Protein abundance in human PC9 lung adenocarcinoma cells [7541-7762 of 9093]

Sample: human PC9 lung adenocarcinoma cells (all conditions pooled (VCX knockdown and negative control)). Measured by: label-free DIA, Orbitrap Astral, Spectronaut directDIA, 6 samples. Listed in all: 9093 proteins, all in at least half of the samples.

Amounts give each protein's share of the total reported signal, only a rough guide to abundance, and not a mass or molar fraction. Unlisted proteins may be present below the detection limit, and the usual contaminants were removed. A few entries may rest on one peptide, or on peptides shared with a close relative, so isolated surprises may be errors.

7541. 94721248 – ankyrin repeat and SOCS box protein 1 | 6.3 ppm
7542. 23503313 – lysM and putative peptidoglycan-binding domain-containing protein 2 isoform 1 | 6.3 ppm
7543. 55769564 – zinc finger protein with KRAB and SCAN domains 1 | 6.3 ppm
7544. 153791707 – sorting nexin-30 | 6.3 ppm
7545. 213021186 – F-box-like/WD repeat-containing protein TBL1X isoform a | 6.3 ppm
7546. 62955805 – vang-like protein 2 | 6.3 ppm
7547. 194018570 – coiled-coil domain-containing protein 109B | 6.3 ppm
7548. 7710129 – prickle-like protein 3 | 6.3 ppm
7549. 98961133 – zinc finger protein ZXDC isoform 1 | 6.3 ppm
7550. 30061567 – la-related protein 1B isoform 1 | 6.3 ppm
7551. 34452681 – RING finger protein 10 | 6.3 ppm
7552. 48762679 – growth factor receptor-bound protein 10 isoform a | 6.3 ppm
7553. 56786157 – cyclic AMP-dependent transcription factor ATF-6 alpha | 6.3 ppm
7554. 319084483 – contactin-associated protein-like 3B precursor | 6.3 ppm
7555. 495528154 – collagen alpha-1(V) chain isoform 2 preproprotein | 6.3 ppm
7556. 237820622 – pleckstrin homology domain-containing family N member 1 isoform a | 6.3 ppm
7557. 110735439 – Werner syndrome ATP-dependent helicase | 6.3 ppm
7558. 239735569 – grainyhead-like protein 1 homolog | 6.3 ppm
7559. 167860138 – E3 ubiquitin-protein ligase FANCL isoform 1 | 6.3 ppm
7560. 157694513 – leucine-rich repeat-containing G-protein coupled receptor 4 precursor | 6.3 ppm
7561. 4505167 – alpha-1,6-mannosylglycoprotein 6-beta-N-acetylglucosaminyltransferase A | 6.3 ppm
7562. 189083849 – delta-aminolevulinic acid dehydratase | 6.3 ppm
7563. 371122113 – S100P-binding protein isoform a | 6.3 ppm
7564. 166235898 – activin receptor type-1 precursor | 6.3 ppm
7565. 156546894 – PHD finger protein 21A isoform a | 6.3 ppm
7566. 88702793 – vasorin precursor | 6.3 ppm
7567. 108796661 – spindlin-4 | 6.3 ppm
7568. 33342268 – R3H domain-containing protein 4 | 6.3 ppm
7569. 149944715 – protein phosphatase 1H | 6.3 ppm
7570. 109148544 – alpha-ketoglutarate-dependent dioxygenase alkB homolog 6 isoform 2 | 6.3 ppm
7571. 12232463 – rab-like protein 5 isoform a | 6.3 ppm
7572. 338827618 – E3 ubiquitin-protein ligase NRDP1 isoform 1 | 6.2 ppm
7573. 150378545 – nuclear envelope pore membrane protein POM 121C | 6.2 ppm
7574. 169234667 – transmembrane protein 39B | 6.2 ppm
7575. 38373675 – rap guanine nucleotide exchange factor 1 isoform a | 6.2 ppm
7576. 15208656 – platelet-derived growth factor subunit A isoform 2 preproprotein | 6.2 ppm
7577. 387912538 – jerky protein homolog-like | 6.2 ppm
7578. 19549327 – dysbindin isoform a | 6.2 ppm
7579. 211938440 – apolipoprotein L1 isoform a precursor | 6.2 ppm
7580. 187155251 – uncharacterized protein C1orf50 | 6.2 ppm
7581. 167830475 – lactadherin isoform a preproprotein | 6.2 ppm
7582. 21389421 – neuferricin isoform 1 precursor | 6.2 ppm
7583. 88759337 – GPN-loop GTPase 2 | 6.2 ppm
7584. 11968150 – GDNF-inducible zinc finger protein 1 | 6.2 ppm
7585. 119709832 – low-density lipoprotein receptor-related protein 5 precursor | 6.2 ppm
7586. 193804923 – uncharacterized protein CXorf57 isoform 1 | 6.2 ppm, found in 5 of 6
7587. 209364526 – endonuclease 8-like 2 isoform a | 6.2 ppm
7588. 27363480 – uncharacterized protein C7orf43 | 6.2 ppm
7589. 440918691 – amiloride-sensitive amine oxidase [copper-containing] isoform 1 precursor | 6.2 ppm
7590. 21070974 – peptidyl-glycine alpha-amidating monooxygenase isoform b preproprotein | 6.2 ppm
7591. 207450711 – UPF0461 protein C5orf24 | 6.2 ppm
7592. 39753953 – zinc finger protein 800 | 6.2 ppm
7593. 18087833 – peroxisomal membrane protein 11C isoform 1 | 6.2 ppm
7594. 4827046 – U2 small nuclear ribonucleoprotein auxiliary factor 35 kDa subunit-related protein 2 | 6.2 ppm
7595. 21314675 – kelch domain-containing protein 4 isoform 1 | 6.2 ppm
7596. 17505191 – protein Wnt-7a precursor | 6.1 ppm
7597. 37675283 – AP-4 complex subunit epsilon-1 isoform 1 | 6.1 ppm
7598. 21450663 – uncharacterized protein CXorf38 | 6.1 ppm
7599. 46370066 – exostosin-1 | 6.1 ppm
7600. 23065544 – glutathione S-transferase Mu 1 isoform 1 | 6.1 ppm
7601. 258679435 – protein PET117 homolog, mitochondrial precursor | 6.1 ppm
7602. 219555729 – zinc finger protein 438 isoform a | 6.1 ppm
7603. 38787935 – BMP-2-inducible protein kinase isoform a | 6.1 ppm
7604. 92859618 – sphingomyelin phosphodiesterase 2 | 6.1 ppm
7605. 224831257 – importin-13 | 6.1 ppm
7606. 187936935 – GRAM domain-containing protein 1C isoform 1 | 6.1 ppm
7607. 14149777 – haloacid dehalogenase-like hydrolase domain-containing protein 2 | 6.1 ppm
7608. 267844811 – neuron navigator 1 isoform 1 | 6.1 ppm
7609. 17402902 – guanine nucleotide-binding protein subunit beta-like protein 1 | 6.1 ppm
7610. 122937432 – USP6 N-terminal-like protein isoform 2 | 6.1 ppm
7611. 261878497 – probable lysosomal cobalamin transporter | 6.1 ppm
7612. 270133071 – platelet-activating factor acetylhydrolase precursor | 6.1 ppm, found in 5 of 6
7613. 4503423 – deoxyuridine 5'-triphosphate nucleotidohydrolase, mitochondrial isoform 2 | 6.1 ppm
7614. 21361513 – putative N-acetylglucosamine-6-phosphate deacetylase isoform 1 | 6.1 ppm
7615. 261490706 – phosphatidylinositol-glycan biosynthesis class X protein isoform 2 precursor | 6.1 ppm
7616. 7705495 – zinc finger protein 581 | 6.1 ppm
7617. 56790287 – cation transport regulator-like protein 2 | 6.1 ppm
7618. 50513243 – anthrax toxin receptor 2 isoform 1 precursor | 6.1 ppm, found in 5 of 6
7619. 14042925 – RING finger protein 26 | 6 ppm
7620. 283945459 – centromere protein L isoform 2 | 6 ppm
7621. 20336315 – bcl-2-like protein 11 isoform 1 | 6 ppm
7622. 285404465 – kxDL motif-containing protein 1 | 6 ppm
7623. 10047086 – ERBB receptor feedback inhibitor 1 | 6 ppm
7624. 122937185 – protein LCHN | 6 ppm
7625. 194018476 – TBC1 domain family member 2B isoform b | 6 ppm
7626. 4507101 – snRNA-activating protein complex subunit 1 | 6 ppm
7627. 40805104 – E3 ubiquitin-protein ligase Topors isoform 1 | 6 ppm, found in 5 of 6
7628. 226371727 – glucose-fructose oxidoreductase domain-containing protein 2 isoform 1 precursor | 6 ppm
7629. 282847508 – ligand-dependent corepressor isoform 1 | 6 ppm
7630. 23312371 – tumor necrosis factor receptor superfamily member 5 isoform 2 precursor | 6 ppm
7631. 39930577 – arylsulfatase K precursor | 6 ppm
7632. 11545739 – F-box/WD repeat-containing protein 4 | 6 ppm
7633. 332164664 – caveolin-2 isoform b | 6 ppm, found in 5 of 6
7634. 94721311 – hippocampus abundant transcript-like protein 1 | 6 ppm
7635. 29825823 – protein HID1 | 6 ppm
7636. 32698676 – lipoma HMGIC fusion partner-like 2 protein | 6 ppm
7637. 31543806 – thrombospondin-4 precursor | 6 ppm
7638. 11277468 – apoptosis regulatory protein Siva isoform 1 | 6 ppm
7639. 4503487 – ephrin-A5 precursor | 6 ppm
7640. 38569491 – serine/threonine-protein kinase SIK3 | 6 ppm
7641. 148536823 – collagen alpha-6(IV) chain isoform A precursor | 6 ppm
7642. 134284357 – nuclear prelamin A recognition factor isoform d | 5.9 ppm
7643. 45331215 – leucine zipper putative tumor suppressor 2 | 5.9 ppm
7644. 190570184 – proteasome assembly chaperone 4 isoform b | 5.9 ppm
7645. 256600194 – rap guanine nucleotide exchange factor 6 isoform 2 | 5.9 ppm
7646. 7657301 – kelch domain-containing protein 2 | 5.9 ppm
7647. 33695101 – oxidative stress-induced growth inhibitor 1 | 5.9 ppm
7648. 171543823 – gamma-glutamyltransferase 6 isoform b | 5.9 ppm
7649. 169790923 – methionine synthase | 5.9 ppm
7650. 312836811 – general transcription factor II-I repeat domain-containing protein 1 isoform 2 | 5.9 ppm
7651. 21553315 – GPI mannosyltransferase 1 | 5.9 ppm
7652. 261878475 – afadin- and alpha-actinin-binding protein isoform 2 | 5.9 ppm
7653. 58761514 – coiled-coil-helix-coiled-coil-helix domain-containing protein 7 isoform b | 5.9 ppm
7654. 425871110 – DNA cross-link repair 1A protein | 5.9 ppm, found in 3 of 6
7655. 21040275 – alpha-ketoglutarate-dependent dioxygenase alkB homolog 3 | 5.9 ppm
7656. 293651613 – ataxin-7 isoform b | 5.9 ppm
7657. 156523268 – transcriptional adapter 2-beta | 5.9 ppm
7658. 21361472 – E3 ubiquitin-protein ligase NEDD4-like isoform 3 | 5.9 ppm
7659. 54234034 – vacuolar protein sorting-associated protein 54 isoform 1 | 5.9 ppm
7660. 53831991 – steryl-sulfatase precursor | 5.9 ppm
7661. 307078123 – clathrin interactor 1 isoform 1 | 5.9 ppm
7662. 6005723 – carbonic anhydrase 5B, mitochondrial precursor | 5.9 ppm
7663. 324715046 – LIM domain kinase 1 isoform 2 | 5.9 ppm
7664. 190014591 – transcription cofactor vestigial-like protein 4 isoform b | 5.9 ppm
7665. 11968051 – cytosolic Fe-S cluster assembly factor NARFL | 5.9 ppm
7666. 148612863 – transient receptor potential cation channel subfamily M member 7 | 5.9 ppm
7667. 38708309 – desumoylating isopeptidase 2 | 5.9 ppm
7668. 59853162 – G/T mismatch-specific thymine DNA glycosylase | 5.9 ppm
7669. 44917619 – kelch domain-containing protein 10 | 5.9 ppm
7670. 469832289 – P2Y purinoceptor 6 isoform 1 | 5.8 ppm
7671. 379317153 – AP-5 complex subunit beta-1 | 5.8 ppm
7672. 46411152 – transcriptional enhancer factor TEF-3 isoform 1 | 5.8 ppm
7673. 197304786 – IQ motif and SEC7 domain-containing protein 1 isoform a | 5.8 ppm
7674. 237820711 – lymphocyte antigen 6K isoform 1 precursor | 5.8 ppm
7675. 55742705 – striatin-interacting protein 2 isoform a | 5.8 ppm
7676. 33468965 – uncharacterized protein KIAA1143 | 5.8 ppm
7677. 222352145 – tyrosine-protein kinase STYK1 | 5.8 ppm
7678. 145864465 – annexin A9 | 5.8 ppm
7679. 13124881 – core-binding factor subunit beta isoform 1 | 5.8 ppm
7680. 212549576 – zinc finger protein 732 | 5.8 ppm
7681. 27436948 – lamin isoform A-delta10 | 5.8 ppm
7682. 41352693 – iron-responsive element-binding protein 2 | 5.8 ppm
7683. 91992160 – DNA mismatch repair protein Mlh3 isoform 2 | 5.8 ppm
7684. 153085395 – histone deacetylase 4 | 5.8 ppm
7685. 237858695 – RPA-interacting protein isoform b | 5.8 ppm
7686. 110825982 – E3 ISG15--protein ligase HERC5 | 5.7 ppm
7687. 30795180 – zinc finger FYVE domain-containing protein 1 isoform 1 | 5.7 ppm, found in 5 of 6
7688. 74027251 – E3 ubiquitin-protein ligase TRIM33 isoform beta | 5.7 ppm
7689. 30578418 – sideroflexin-2 | 5.7 ppm
7690. 17318565 – G1/S-specific cyclin-E2 | 5.7 ppm
7691. 197333715 – uncharacterized protein C3orf38 | 5.7 ppm
7692. 22027618 – TNF receptor-associated factor 3 isoform 1 | 5.7 ppm
7693. 29244924 – chromodomain-helicase-DNA-binding protein 6 | 5.7 ppm
7694. 22027648 – phosphatidate phosphatase LPIN1 isoform 1 | 5.7 ppm
7695. 208022703 – modulator of retrovirus infection homolog isoform 1 | 5.7 ppm, found in 3 of 6
7696. 345090974 – carbohydrate sulfotransferase 12 | 5.7 ppm
7697. 30425460 – transmembrane protein 102 | 5.7 ppm
7698. 53692193 – scm-like with four MBT domains protein 1 | 5.7 ppm
7699. 19923149 – guanine nucleotide exchange factor MSS4 | 5.7 ppm
7700. 167466270 – PHD finger protein 13 | 5.7 ppm, found in 5 of 6
7701. 334191695 – microfibril-associated glycoprotein 3 isoform 1 precursor | 5.7 ppm
7702. 283806701 – zinc finger BED domain-containing protein 1 | 5.7 ppm
7703. 189011566 – adenomatous polyposis coli protein isoform b | 5.7 ppm
7704. 34482047 – AP-3 complex subunit beta-2 isoform 2 | 5.7 ppm
7705. 255683388 – MDS1 and EVI1 complex locus protein EVI1 isoform d | 5.7 ppm
7706. 371122551 – tripartite motif-containing protein 65 isoform 2 | 5.7 ppm
7707. 296080754 – fibrinogen beta chain isoform 2 preproprotein | 5.7 ppm
7708. 38176283 – ankyrin repeat and SOCS box protein 7 isoform 2 | 5.6 ppm
7709. 11863152 – protein Jumonji isoform 1 | 5.6 ppm
7710. 94421448 – chromosome transmission fidelity protein 8 homolog | 5.6 ppm
7711. 5902002 – dual specificity protein phosphatase 14 | 5.6 ppm
7712. 8923460 – tRNA selenocysteine 1-associated protein 1 | 5.6 ppm
7713. 15890086 – collagen alpha-5(IV) chain isoform 2 precursor | 5.6 ppm
7714. 134304838 – eukaryotic translation initiation factor 2-alpha kinase 3 precursor | 5.6 ppm
7715. 156564240 – coiled-coil domain-containing protein 104 | 5.6 ppm
7716. 270265812 – mitochondrial cardiolipin hydrolase | 5.6 ppm
7717. 237757342 – phospholipase DDHD1 isoform a | 5.6 ppm
7718. 27502402 – membrane cofactor protein isoform 1 precursor | 5.6 ppm
7719. 205830430 – zinc finger protein neuro-d4 isoform a | 5.6 ppm, found in 5 of 6
7720. 218563739 – chromatin complexes subunit BAP18 isoform 3 | 5.6 ppm
7721. 188497618 – connector enhancer of kinase suppressor of ras 1 | 5.6 ppm
7722. 116235476 – WD repeat-containing protein 73 | 5.6 ppm
7723. 124487399 – melanoregulin | 5.6 ppm
7724. 62339432 – platelet receptor Gi24 precursor | 5.6 ppm
7725. 24475847 – influenza virus NS1A-binding protein | 5.6 ppm
7726. 41281564 – WD repeat-containing protein 37 | 5.6 ppm
7727. 15529996 – son of sevenless homolog 1 | 5.6 ppm
7728. 322302755 – SHC-transforming protein 1 isoform 5 precursor | 5.6 ppm, found in 5 of 6
7729. 14149771 – WD repeat-containing protein 54 | 5.6 ppm
7730. 23065526 – GAS2-like protein 1 isoform a | 5.6 ppm
7731. 6678764 – metal-response element-binding transcription factor 2 isoform a | 5.5 ppm
7732. 164607167 – ubiquitin carboxyl-terminal hydrolase 30 | 5.5 ppm
7733. 55769583 – progesterone-induced-blocking factor 1 | 5.5 ppm
7734. 218777837 – epoxide hydrolase 4 | 5.5 ppm
7735. 71902540 – serine-protein kinase ATM | 5.5 ppm
7736. 271398201 – ankyrin repeat and SOCS box protein 9 isoform 2 | 5.5 ppm
7737. 145386578 – prosalusin isoform a precursor | 5.5 ppm
7738. 19923609 – protein Jade-1 short isoform | 5.5 ppm
7739. 4505721 – peroxisome assembly protein 12 | 5.5 ppm
7740. 21361495 – ester hydrolase C11orf54 | 5.5 ppm
7741. 295821202 – cystathionine beta-synthase | 5.5 ppm
7742. 4503433 – transcription factor E2F3 isoform 1 | 5.5 ppm
7743. 110815800 – DDB1- and CUL4-associated factor 10 | 5.5 ppm
7744. 14150165 – coiled-coil domain-containing protein 77 isoform a | 5.5 ppm
7745. 18497288 – latent-transforming growth factor beta-binding protein 3 isoform 2 precursor | 5.5 ppm
7746. 385251407 – histidine ammonia-lyase isoform 2 | 5.5 ppm, found in 5 of 6
7747. 32698724 – patatin-like phospholipase domain-containing protein 2 | 5.5 ppm, found in 5 of 6
7748. 39932583 – protein NRDE2 homolog | 5.5 ppm
7749. 51243063 – MAD2L1-binding protein isoform 1 | 5.5 ppm
7750. 4505241 – protein Mpv17 | 5.5 ppm, found in 5 of 6
7751. 270265883 – tetratricopeptide repeat protein 39B isoform 2 | 5.5 ppm
7752. 258645120 – S-adenosylmethionine mitochondrial carrier protein isoform a | 5.5 ppm
7753. 143771699 – zinc finger protein 460 | 5.5 ppm
7754. 11968053 – palmitoyltransferase ZDHHC6 | 5.5 ppm
7755. 62362412 – tyrosine-protein kinase ABL1 isoform b | 5.4 ppm
7756. 18466802 – ras and Rab interactor 2 isoform 2 | 5.4 ppm
7757. 24307871 – lysosomal protein NCU-G1 isoform 1 precursor | 5.4 ppm
7758. 91199543 – histone-lysine N-methyltransferase MLL5 | 5.4 ppm
7759. 389565493 – tight junction protein ZO-3 isoform 1 | 5.4 ppm
7760. 210147409 – phosphatidylcholine:ceramide cholinephosphotransferase 2 | 5.4 ppm
7761. 72534754 – adrenodoxin-like protein, mitochondrial precursor | 5.4 ppm
7762. 284413752 – kelch-like protein 5 isoform 4 | 5.4 ppm